== Rattus norvegicus Iyd – Iodotyrosine deiodinase 1 ==

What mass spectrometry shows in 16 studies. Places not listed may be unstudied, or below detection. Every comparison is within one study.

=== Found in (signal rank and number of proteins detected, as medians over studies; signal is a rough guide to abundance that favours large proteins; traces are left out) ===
  kidney | rank 1300 of 4000 (6 studies, 960 to 2100)
  liver | rank 1300 of 3100 (12 studies, middle half 930 to 1700)
  kidney tubules | rank 2300 of 5900 (1 study)
  glomerulus | rank 2800 of 6200 (1 study)

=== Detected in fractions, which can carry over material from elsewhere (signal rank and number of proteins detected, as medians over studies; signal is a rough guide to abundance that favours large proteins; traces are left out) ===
  liver, microsomes | rank 590 of 5400 (1 study)

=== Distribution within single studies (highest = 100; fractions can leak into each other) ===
  liver 100, kidney 86
  kidney 100

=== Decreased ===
  liver of adult female Wistar rats | pregnancy (day 18 of gestation) vs non-pregnant | 1.9× (n=7)

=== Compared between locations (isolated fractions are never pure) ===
  Rattus norvegicus | kidney vs lung | quantified only in kidney (n=8, technical repeats)
  Rattus norvegicus | liver vs brain | quantified only in liver (n=8, technical repeats)
  Rattus norvegicus | lung vs kidney | quantified only in kidney (n=4)
  Rattus norvegicus | testis vs liver, both fresh frozen | quantified only in liver frozen (n=4)
  Rattus norvegicus | testis vs kidney | quantified only in kidney (n=4)
  Rattus norvegicus | testis vs liver | quantified only in liver (n=3)